# LOC100191248, 20 kDa chaperonin chloroplastic in Zea mays

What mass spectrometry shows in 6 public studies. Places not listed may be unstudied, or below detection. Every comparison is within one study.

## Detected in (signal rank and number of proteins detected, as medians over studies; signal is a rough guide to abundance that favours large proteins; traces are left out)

- leaf (Zea mays with Bipolaris maydis) [no. 160 of 680 (1 study)]
- leaf [no. 230 of 1500 (3 studies, 210 to 540)]
- root [no. 600 of 2200 (1 study)]
- root (Zea mays with Herbaspirillum seropedicae) [no. 630 of 1000 (1 study)]

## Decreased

- PEG osmotic stress vs control in sensitive line, in leaves of popcorn maize seedlings of the osmotic-sensitive inbred line 1877-3: 2.2-fold (n=3)